## SLC27A4 Solute carrier family 27 member 4 in Sus scrofa [F1RR85]

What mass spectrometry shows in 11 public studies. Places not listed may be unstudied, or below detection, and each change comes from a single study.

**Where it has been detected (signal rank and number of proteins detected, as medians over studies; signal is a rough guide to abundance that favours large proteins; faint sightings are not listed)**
jejunum — #330 of 3500 (1 study)
jejunum — #240 of 1300 (1 study)
duodenum — #740 of 3500 (1 study)
stomach fundus — #910 of 2400 (1 study)
anterior pituitary cells — #1700 of 6400 (1 study)
kidney — #1300 of 3300 (1 study)
ileum — #1400 of 3300 (1 study)
stomach pylorus — #1500 of 3000 (1 study)
caudate nucleus — #2000 of 5100 (1 study)
pancreas — #2400 of 6500 (2 studies, 2300 to 2600)
proximal colon — #1900 of 3500 (1 study)
distal colon — #2000 of 3200 (1 study)
liver — #2800 of 5600 (1 study)
lung — #2700 of 4600 (1 study)
cecum — #2300 of 3500 (1 study)
cerebral cortex — #3100 of 4600 (1 study)
pancreatic ductal organoids — #4600 of 8300 (1 study)
lung — #3900 of 6100 (1 study)

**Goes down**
PEDV infection vs uninfected control — jejunum of 7-day-old piglets — 7.6× (n=7)

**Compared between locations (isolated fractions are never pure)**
jejunum vs proximal colon — gastrointestinal mucus of adult pig — 2.9× higher (n=3)